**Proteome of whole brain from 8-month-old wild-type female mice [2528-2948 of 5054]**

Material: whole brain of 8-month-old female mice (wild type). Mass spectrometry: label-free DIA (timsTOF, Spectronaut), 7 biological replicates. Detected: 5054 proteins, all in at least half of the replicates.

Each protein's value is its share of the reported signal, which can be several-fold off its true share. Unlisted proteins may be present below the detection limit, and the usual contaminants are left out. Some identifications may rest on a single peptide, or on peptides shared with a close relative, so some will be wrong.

| rank | gene | accession | share (ppm) |
| --- | --- | --- | --- |
| 2528 | Ppm1g | Q61074 | 36 |
| 2529 | Impdh2 | P24547 | 36 |
| 2530 | Enah | E9QKQ9 | 36 |
| 2531 | Haghl | Q9DB32 | 36 |
| 2532 | Armc8 | Q9DBR3 | 36 |
| 2533 | Crtc1 | Q68ED7 | 36 |
| 2534 | Chordc1 | Q9D1P4 | 36 |
| 2535 | Gorasp2 | Q99JX3 | 36 |
| 2536 | Tfrc | Q62351 | 36 |
| 2537 | U2surp | Q6NV83 | 36 |
| 2538 | Rps6ka1 | P18653 | 36 |
| 2539 | Hacd3 | Q8K2C9 | 36 |
| 2540 | Luc7l2 | Q7TNC4 | 36 |
| 2541 | Cdipt | Q8VDP6 | 36 |
| 2542 | Ccar1 | Q8CH18 | 36 |
| 2543 | Acads | Q07417 | 35 |
| 2544 | Bzw1 | Q9CQC6 | 35 |
| 2545 | Map7 | O88735 | 35 |
| 2546 | Rpl21 | O09167 | 35 |
| 2547 | Atat1 | Q8K341 | 35 |
| 2548 | Lrrc8a | Q80WG5 | 35 |
| 2549 | Lman1 | Q9D0F3 | 35 |
| 2550 | Sugp2 | Q8CH09 | 35 |
| 2551 | Jup | Q02257 | 35 |
| 2552 | Btf3l4 | Q9CQH7 | 35 |
| 2553 | Ago2 | Q8CJG0 | 35 |
| 2554 | Ewsr1 | Q61545 | 35 |
| 2555 | Pcdh10 | E9PX28 | 35 |
| 2556 | Eps8 | Q08509 | 35 |
| 2557 | Dmwd | Q08274 | 35 |
| 2558 | Kcnc1 | P15388 | 35 |
| 2559 | Aplp2 | Q06335 | 35 |
| 2560 | Bri3bp | Q8BXV2 | 35 |
| 2561 | Arf6 | P62331 | 35 |
| 2562 | Mlf2 | Q99KX1 | 35 |
| 2563 | Cdkl5 | A0A0G2JGW6 | 35 |
| 2564 | Slc6a5 | Q761V0 | 35 |
| 2565 | Col4a1 | P02463 | 35 |
| 2566 | Ap3s2 | Q8BSZ2 | 35 |
| 2567 | Arhgef11 | Q68FM7 | 35 |
| 2568 | Fxn | O35943 | 35 |
| 2569 | Pnkd | Q69ZP3 | 35 |
| 2570 | Sdhc | Q9CZB0 | 35 |
| 2571 | Dag1 | Q62165 | 35 |
| 2572 | Fmn2 | Q9JL04 | 35 |
| 2573 | Mbnl1 | Q9JKP5 | 35 |
| 2574 | Csnk1g3 | Q8C4X2 | 35 |
| 2575 | Ncln | Q8VCM8 | 35 |
| 2576 | Serbp1 | Q9CY58 | 35 |
| 2577 | Endog | O08600 | 35 |
| 2578 | Ppp4c | P97470 | 34 |
| 2579 | Kyat3 | Q71RI9 | 34 |
| 2580 | Tbcd | Q8BYA0 | 34 |
| 2581 | Spart | Q8R1X6 | 34 |
| 2582 | Arvcf | P98203 | 34 |
| 2583 | Dnajc7 | Q9QYI3 | 34 |
| 2584 | Sos1 | Q62245 | 34 |
| 2585 | Sord | Q64442 | 34 |
| 2586 | Vps13d | B1ART1 | 34 |
| 2587 | Manf | Q9CXI5 | 34 |
| 2588 | Cp | Q61147 | 34 |
| 2589 | Arfip2 | Q8K221 | 34 |
| 2590 | Nrn1 | Q8CFV4 | 34 |
| 2591 | Rbm3 | O89086 | 34 |
| 2592 | Ddx42 | Q810A7 | 34 |
| 2593 | Mark1 | Q8VHJ5 | 34 |
| 2594 | Fcsk | Q7TMC8 | 34 |
| 2595 | Atpaf1 | Q811I0 | 34 |
| 2596 | Gga1 | Q8R0H9 | 34 |
| 2597 | Rnf14 | Q9JI90 | 34 |
| 2598 | Lsm4 | Q9QXA5 | 34 |
| 2599 | Ap3s1 | Q9DCR2 | 34 |
| 2600 | Arpin | Q9D0A3 | 34 |
| 2601 | Gnai3 | Q9DC51 | 34 |
| 2602 | Adprs | Q8CG72 | 34 |
| 2603 | Rab31 | Q921E2 | 34 |
| 2604 | Igsf9b | E9PZ19 | 34 |
| 2605 | Tbcc | A0A0R4J0M1 | 34 |
| 2606 | Iscu | Q9D7P6 | 34 |
| 2607 | Fundc2 | Q9D6K8 | 34 |
| 2608 | Adam10 | O35598 | 34 |
| 2609 | Rragb | Q6NTA4 | 34 |
| 2610 | Elp2 | Q91WG4 | 34 |
| 2611 | Mia3 | Q8BI84 | 33 |
| 2612 | Nwd2 | Q6P5U7 | 33 |
| 2613 | Snrpg | P62309 | 33 |
| 2614 | Nt5c2 | Q3V1L4 | 33 |
| 2615 | Stk25 | Q9Z2W1 | 33 |
| 2616 | Wasf2 | Q8BH43 | 33 |
| 2617 | Lrrc4b | P0C192 | 33 |
| 2618 | Tpbg | Q9Z0L0 | 33 |
| 2619 | Isca1 | Q9D924 | 33 |
| 2620 | Hint3 | Q9CPS6 | 33 |
| 2621 | Wdr54 | Q9R0D8 | 33 |
| 2622 | Trappc12 | Q8K2L8 | 33 |
| 2623 | Urod | P70697 | 33 |
| 2624 | Cdc42ep1 | Q91W92 | 33 |
| 2625 | Rae1 | Q8C570 | 33 |
| 2626 | Safb | D3YXK2 | 33 |
| 2627 | Skic8 | Q9ERF3 | 33 |
| 2628 | Aida | Q8C4Q6 | 33 |
| 2629 | Tp53bp1 | P70399 | 33 |
| 2630 | Rab11fip2 | G3XA57 | 33 |
| 2631 | Dnajb4 | Q9D832 | 33 |
| 2632 | Slc25a20 | Q9Z2Z6 | 33 |
| 2633 | Agpat1 | O35083 | 33 |
| 2634 | Arfgap2 | Q99K28 | 33 |
| 2635 | Ccdc92 | Q8VDN4 | 33 |
| 2636 | Dmd | P11531 | 33 |
| 2637 | Vps35l | Q8BWQ6 | 33 |
| 2638 | Yars2 | Q8BYL4 | 33 |
| 2639 | Ankrd63 | A2ARS0 | 33 |
| 2640 | Pabpc4 | A3KFU5 | 33 |
| 2641 | Gabarapl1 | Q8R3R8 | 33 |
| 2642 | Pik3c3 | Q6PF93 | 33 |
| 2643 | Plcxd3 | Q8BLJ3 | 33 |
| 2644 | Katnb1 | Q8BG40 | 33 |
| 2645 | Agpat4 | Q8K4X7 | 33 |
| 2646 | Chn2 | Q3V2R3 | 33 |
| 2647 | Gbe1 | Q9D6Y9 | 33 |
| 2648 | Tspyl4 | Q8VD63 | 33 |
| 2649 | Slc24a2 | Q8BUN9 | 33 |
| 2650 | Mtnd5 | P03921 | 33 |
| 2651 | Opa3 | Q505D7 | 33 |
| 2652 | Aacs | Q9D2R0 | 32 |
| 2653 | Gyg1 | Q9R062 | 32 |
| 2654 | Itgb8 | Q0VBD0 | 32 |
| 2655 | Cmc1 | Q9CPZ8 | 32 |
| 2656 | Stk24 | Q99KH8 | 32 |
| 2657 | Coq5 | Q9CXI0 | 32 |
| 2658 | Faf1 | P54731 | 32 |
| 2659 | Setd3 | Q91WC0 | 32 |
| 2660 | Bax | Q07813 | 32 |
| 2661 | Sec16a | E9QAT4 | 32 |
| 2662 | Rps6ka5 | Q8C050 | 32 |
| 2663 | Mvp | Q9EQK5 | 32 |
| 2664 | Aspscr1 | Q8VBT9 | 32 |
| 2665 | Pcdh7 | A0A0A6YY83 | 32 |
| 2666 | Mrpl15 | Q9CPR5 | 32 |
| 2667 | Hecw2 | Q6I6G8 | 32 |
| 2668 | Ggps1 | Q9WTN0 | 32 |
| 2669 | Fam98a | Q3TJZ6 | 32 |
| 2670 | Iglon5 | Q8HW98 | 32 |
| 2671 | Pi4k2a | Q2TBE6 | 32 |
| 2672 | Ncstn | P57716 | 32 |
| 2673 | Prnp | P04925 | 32 |
| 2674 | Tpm2 | A2AIM4 | 32 |
| 2675 | Slc9a6 | A1L3P4 | 32 |
| 2676 | Ppp6c | Q9CQR6 | 32 |
| 2677 | Ap3m1 | Q9JKC8 | 32 |
| 2678 | Pdlim5 | Q8CI51 | 32 |
| 2679 | Cox7a2l | Q61387 | 32 |
| 2680 | Ralbp1 | Q62172 | 32 |
| 2681 | Fsd1l | Q8BYN5 | 32 |
| 2682 | Ift22 | Q9DAI2 | 32 |
| 2683 | Tars2 | Q3UQ84 | 32 |
| 2684 | Sar1b | Q9CQC9 | 32 |
| 2685 | Git2 | E9PVA6 | 32 |
| 2686 | Slc7a14 | Q8BXR1 | 32 |
| 2687 | Trappc10 | Q3TLI0 | 31 |
| 2688 | Cirbp | P60824 | 31 |
| 2689 | Dock7 | Q8R1A4 | 31 |
| 2690 | Polr2a | P08775 | 31 |
| 2691 | Gamt | O35969 | 31 |
| 2692 | Akr1e2 | Q9DCT1 | 31 |
| 2693 | Rprd1b | Q9CSU0 | 31 |
| 2694 | Rtn4ip1 | Q924D0 | 31 |
| 2695 | Rasal2 | D3YUS5 | 31 |
| 2696 | Dhrs7b | Q99J47 | 31 |
| 2697 | Cryzl2 | Q3UNZ8 | 31 |
| 2698 | Rheb | Q921J2 | 31 |
| 2699 | Ric8a | Q3TIR3 | 31 |
| 2700 | Cbr4 | Q91VT4 | 31 |
| 2701 | Hectd3 | Q3U487 | 31 |
| 2702 | Slc25a27 | Q9D6D0 | 31 |
| 2703 | Rcan1 | Q9JHG6 | 31 |
| 2704 | Trappc4 | Q9ES56 | 31 |
| 2705 | Smpd1 | Q04519 | 31 |
| 2706 | Atp13a1 | Q9EPE9 | 31 |
| 2707 | Lsm6 | P62313 | 31 |
| 2708 | Ahsg | P29699 | 31 |
| 2709 | Cpox | P36552 | 31 |
| 2710 | S100a1 | P56565 | 31 |
| 2711 | Usp8 | Q80U87 | 31 |
| 2712 | Sqor | Q9R112 | 31 |
| 2713 | Pacs2 | Q3V3Q7 | 31 |
| 2714 | Nlrx1 | Q3TL44 | 31 |
| 2715 | Prrc2c | Q3TLH4 | 31 |
| 2716 | Serpina1a/Serpina1c | P07758 | 31 |
| 2717 | Babam2 | Q8K3W0 | 31 |
| 2718 | Dnajb2 | Q9QYI5 | 31 |
| 2719 | Dpy30 | Q99LT0 | 31 |
| 2720 | Syap1 | Q9D5V6 | 31 |
| 2721 | Nenf | Q9CQ45 | 30 |
| 2722 | Elp3 | Q9CZX0 | 30 |
| 2723 | Fbxo22 | Q78JE5 | 30 |
| 2724 | Lnpep | Q8C129 | 30 |
| 2725 | G3bp1 | P97855 | 30 |
| 2726 | Gfod1 | Q3UHD2 | 30 |
| 2727 | Efnb3 | O35393 | 30 |
| 2728 | Ppp6r1 | Q7TSI3 | 30 |
| 2729 | Dzank1 | Q8C008 | 30 |
| 2730 | Micos13 | Q8R404 | 30 |
| 2731 | Akt3 | Q9WUA6 | 30 |
| 2732 | Fibp | Q9JI19 | 30 |
| 2733 | Mtmr7 | Q9Z2C9 | 30 |
| 2734 | Plekhb1 | Q9QYE9 | 30 |
| 2735 | Mark4 | Q8CIP4 | 30 |
| 2736 | Slc39a12 | Q5FWH7 | 30 |
| 2737 | Aldoart1 | A6ZI46 | 30 |
| 2738 | Polr2m | A0A3B2WBC6 | 30 |
| 2739 | Mcts1 | Q9DB27 | 30 |
| 2740 | Herc4 | Q6PAV2 | 30 |
| 2741 | Brox | Q8K2Q7 | 30 |
| 2742 | Eif3k | Q9DBZ5 | 30 |
| 2743 | Arl8b | Q9CQW2 | 30 |
| 2744 | Pcyox1l | Q8C7K6 | 30 |
| 2745 | Gmpr2 | Q99L27 | 30 |
| 2746 | Mark3 | A0A1Y7VNZ6 | 30 |
| 2747 | Csnk1a1 | Q8BK63 | 30 |
| 2748 | Kif5a | P33175 | 30 |
| 2749 | Ndufaf2 | Q59J78 | 30 |
| 2750 | Plekha5 | E9Q6H8 | 30 |
| 2751 | Itih3 | Q61704 | 30 |
| 2752 | Rnf126 | Q91YL2 | 30 |
| 2753 | Ttc1 | Q91Z38 | 30 |
| 2754 | Tbc1d15 | Q9CXF4 | 30 |
| 2755 | Mrtfb | P59759 | 30 |
| 2756 | Adcy1 | O88444 | 30 |
| 2757 | Trappc11 | B2RXC1 | 30 |
| 2758 | Serpina3n | G3X8T9 | 30 |
| 2759 | Plxnd1 | Q3UH93 | 29 |
| 2760 | Scg5 | P12961 | 29 |
| 2761 | Ache | P21836 | 29 |
| 2762 | Wdr26 | Q8C6G8 | 29 |
| 2763 | Tgm2 | P21981 | 29 |
| 2764 | Smc3 | Q9CW03 | 29 |
| 2765 | Necab1 | Q8BG18 | 29 |
| 2766 | Fam169a | Q5XG69 | 29 |
| 2767 | Cpne2 | P59108 | 29 |
| 2768 | Cstf2 | Q8BIQ5 | 29 |
| 2769 | Pde4d | Q01063 | 29 |
| 2770 | Hspbp1 | Q99P31 | 29 |
| 2771 | Slc12a9 | Q99MR3 | 29 |
| 2772 | Rpl34 | Q9D1R9 | 29 |
| 2773 | Ampd3 | O08739 | 29 |
| 2774 | Thumpd1 | Q99J36 | 29 |
| 2775 | Pgbd5 | D3YZI9 | 29 |
| 2776 | Prune2 | Q52KR3 | 29 |
| 2777 | Stard10 | Q9JMD3 | 29 |
| 2778 | Zyx | Q62523 | 29 |
| 2779 | Pgam5 | Q8BX10 | 29 |
| 2780 | Raph1 | F2Z3U3 | 29 |
| 2781 | Rragc | Q99K70 | 29 |
| 2782 | Ndufaf4 | Q9D1H6 | 29 |
| 2783 | Nqo1 | Q64669 | 29 |
| 2784 | GOLGA7B | Q9D428 | 29 |
| 2785 | Gm20521 | D3Z5F7 | 29 |
| 2786 | C1qc | Q02105 | 29 |
| 2787 | Mrps27 | Q8BK72 | 29 |
| 2788 | Tsc1 | Q9EP53 | 29 |
| 2789 | Tiam1 | Q60610 | 29 |
| 2790 | Tns1 | A0A087WQM0 | 29 |
| 2791 | Rps26 | P62855 | 29 |
| 2792 | Itfg1 | Q99KW9 | 29 |
| 2793 | Rps15 | P62843 | 29 |
| 2794 | Cpd | O89001 | 29 |
| 2795 | Tcp11l1 | Q8BTG3 | 29 |
| 2796 | Sirt5 | Q8K2C6 | 29 |
| 2797 | Rab9a | Q9R0M6 | 29 |
| 2798 | Uros | P51163 | 29 |
| 2799 | Clpx | Q9JHS4 | 29 |
| 2800 | Celf4 | Q7TSY6 | 29 |
| 2801 | Ndufa3 | Q9CQ91 | 29 |
| 2802 | Phka1 | P18826 | 29 |
| 2803 | Nectin1 | Q9JKF6 | 29 |
| 2804 | Mcat | Q8R3F5 | 29 |
| 2805 | Chgb | P16014 | 29 |
| 2806 | Pbdc1 | Q9D0B6 | 29 |
| 2807 | Ptprf | A2A8L5 | 29 |
| 2808 | Xpo5 | Q924C1 | 29 |
| 2809 | Lysmd2 | G3X915 | 29 |
| 2810 | Sephs1 | Q8BH69 | 29 |
| 2811 | Cope | O89079 | 28 |
| 2812 | Rab3b | Q9CZT8 | 28 |
| 2813 | Drg1 | P32233 | 28 |
| 2814 | Hdac2 | P70288 | 28 |
| 2815 | Ssbp1 | Q8R2K3 | 28 |
| 2816 | Pcsk2 | P21661 | 28 |
| 2817 | Dek | Q7TNV0 | 28 |
| 2818 | Cd82 | P40237 | 28 |
| 2819 | Ddx19b | Q8R3C7 | 28 |
| 2820 | Nrbp2 | Q91V36 | 28 |
| 2821 | Scyl2 | Q8CFE4 | 28 |
| 2822 | Pigs | Q6PD26 | 28 |
| 2823 | Adissp | Q9D1K7 | 28 |
| 2824 | Rftn2 | Q8CHX7 | 28 |
| 2825 | Prpf4 | Q9DAW6 | 28 |
| 2826 | Fam81a | Q3UXZ6 | 28 |
| 2827 | Dusp15 | Q8R4V2 | 28 |
| 2828 | Mast1 | Q9R1L5 | 28 |
| 2829 | Abcf1 | Q6P542 | 28 |
| 2830 | Scfd2 | Q8BTY8 | 28 |
| 2831 | Chmp2a | Q9DB34 | 28 |
| 2832 | Pomgnt2 | Q8BW41 | 28 |
| 2833 | Tsnax | Q9QZE7 | 28 |
| 2834 | Tm9sf2 | P58021 | 28 |
| 2835 | Als2 | Q920R0 | 28 |
| 2836 | Sdc3 | Q64519 | 28 |
| 2837 | Gcdh | Q60759 | 28 |
| 2838 | Iqgap2 | Q3UQ44 | 28 |
| 2839 | Pmm2 | Q9Z2M7 | 28 |
| 2840 | Tomm22 | Q9CPQ3 | 28 |
| 2841 | Ubtf | P25976 | 28 |
| 2842 | Scyl1 | Q9EQC5 | 28 |
| 2843 | Cpeb3 | A0A0R4J102 | 28 |
| 2844 | Snx17 | Q8BVL3 | 28 |
| 2845 | Kcnd2 | Q9Z0V2 | 28 |
| 2846 | Slc2a13 | Q3UHK1 | 28 |
| 2847 | Fbxl15 | Q91W61 | 28 |
| 2848 | Taco1 | Q8K0Z7 | 28 |
| 2849 | Mef2d | Q63943 | 28 |
| 2850 | Ace | P09470 | 28 |
| 2851 | Ssrp1 | Q08943 | 28 |
| 2852 | Ppox | P51175 | 28 |
| 2853 | Ttyh3 | Q6P5F7 | 28 |
| 2854 | Ntrk3 | Q6VNS1 | 28 |
| 2855 | Tacc1 | Q6Y685 | 28 |
| 2856 | Nt5m | Q8VCE6 | 28 |
| 2857 | Ero1a | Q8R180 | 28 |
| 2858 | Nbas | E9Q411 | 28 |
| 2859 | Kyat1 | Q8BTY1 | 28 |
| 2860 | Ptrhd1 | D3Z4S3 | 28 |
| 2861 | Rps17 | P63276 | 28 |
| 2862 | Ccdc47 | Q9D024 | 27 |
| 2863 | Hcn4 | O70507 | 27 |
| 2864 | Khdrbs3 | Q9R226 | 27 |
| 2865 | Acap2 | A0A338P6P6 | 27 |
| 2866 | Doc2a | Q7TNF0 | 27 |
| 2867 | Nck1 | Q99M51 | 27 |
| 2868 | Kcnip4 | Q6PHZ8 | 27 |
| 2869 | Ilk | O55222 | 27 |
| 2870 | Ephb3 | P54754 | 27 |
| 2871 | Gipc1 | Q9Z0G0 | 27 |
| 2872 | Snrpd3 | P62320 | 27 |
| 2873 | Thsd7a | Q69ZU6 | 27 |
| 2874 | Rgs8 | Q8BXT1 | 27 |
| 2875 | Lzic | Q8K3C3 | 27 |
| 2876 | Stx16 | Q8BVI5 | 27 |
| 2877 | Pcdhgc5 | Q91XW9 | 27 |
| 2878 | Ap3b1 | Q9Z1T1 | 27 |
| 2879 | Iqgap1 | Q9JKF1 | 27 |
| 2880 | Ranbp9 | P69566 | 27 |
| 2881 | Heatr5b | Q8C547 | 27 |
| 2882 | Vps28 | Q9D1C8 | 27 |
| 2883 | Abcb9 | Q9JJ59 | 27 |
| 2884 | Oxsm | Q9D404 | 27 |
| 2885 | Mpc1 | P63030 | 27 |
| 2886 | Ggct | Q9D7X8 | 27 |
| 2887 | Emb | P21995 | 27 |
| 2888 | Mrps22 | Q9CXW2 | 27 |
| 2889 | Reps1 | O54916 | 27 |
| 2890 | Fam171a2 | A2A699 | 27 |
| 2891 | Rwdd1 | Q9CQK7 | 27 |
| 2892 | Eif2b5 | Q8CHW4 | 27 |
| 2893 | Mug1 | P28665 | 27 |
| 2894 | Lsm7 | Q9CQQ8 | 27 |
| 2895 | Stx4 | P70452 | 27 |
| 2896 | Slc16a1 | P53986 | 27 |
| 2897 | Homer2 | Q9QWW1 | 27 |
| 2898 | Trpv2 | Q9WTR1 | 27 |
| 2899 | Carhsp1 | Q9CR86 | 27 |
| 2900 | Ctps2 | P70303 | 27 |
| 2901 | Akap10 | O88845 | 27 |
| 2902 | Bltp3b | A2RSJ4 | 27 |
| 2903 | Idi1 | P58044 | 26 |
| 2904 | Acp6 | Q8BP40 | 26 |
| 2905 | Srp72 | F8VQC1 | 26 |
| 2906 | Msrb2 | Q78J03 | 26 |
| 2907 | Cpt1c | Q8BGD5 | 26 |
| 2908 | Rap2c | Q8BU31 | 26 |
| 2909 | Atg4b | Q8BGE6 | 26 |
| 2910 | Usp46 | P62069 | 26 |
| 2911 | Cryzl1 | Q921W4 | 26 |
| 2912 | Grcc10 | O35127 | 26 |
| 2913 | Hspa12b | Q9CZJ2 | 26 |
| 2914 | Strip1 | Q8C079 | 26 |
| 2915 | Tkfc | Q8VC30 | 26 |
| 2916 | Ptgr3 | Q8BGC4 | 26 |
| 2917 | Ubr3 | Q5U430 | 26 |
| 2918 | Ubfd1 | Q78JW9 | 26 |
| 2919 | Ppp1r13b | Q62415 | 26 |
| 2920 | Map2k7 | Q8CE90 | 26 |
| 2921 | Tamm41 | Q3TUH1 | 26 |
| 2922 | Ppp1r2 | Q9DCL8 | 26 |
| 2923 | Gsdme | Q9Z2D3 | 26 |
| 2924 | Arih1 | Q9Z1K5 | 26 |
| 2925 | Rgs20 | Q9QZB1 | 26 |
| 2926 | Cmbl | Q8R1G2 | 26 |
| 2927 | Plppr2 | A0A087WQF0 | 26 |
| 2928 | Zer1 | Q80ZJ6 | 26 |
| 2929 | Eps8l2 | Q99K30 | 26 |
| 2930 | Snrnp40 | Q6PE01 | 26 |
| 2931 | Nudt9 | Q8BVU5 | 26 |
| 2932 | Commd3 | Q63829 | 26 |
| 2933 | Pfdn4 | E9Q6U4 | 26 |
| 2934 | Rasa1 | E9PYG6 | 26 |
| 2935 | Adgrb3 | Q80ZF8 | 26 |
| 2936 | Abraxas2 | Q3TCJ1 | 26 |
| 2937 | Wdr91 | Q7TMQ7 | 26 |
| 2938 | Opalin | Q7M750 | 26 |
| 2939 | Mrrf | Q9D6S7 | 26 |
| 2940 | Nrip2 | Q9JHR9 | 26 |
| 2941 | Ccdc93 | Q7TQK5 | 26 |
| 2942 | Dnajc16 | Q80TN4 | 26 |
| 2943 | Mapk9 | Q9WTU6 | 26 |
| 2944 | Magoh/Magohb | P61327 | 26 |
| 2945 | Rims3 | Q80U57 | 26 |
| 2946 | Rabgap1l | A6H6A9 | 26 |
| 2947 | Gcc2 | Q8CHG3 | 26 |
| 2948 | Sh2b1 | Q91ZM2 | 26 |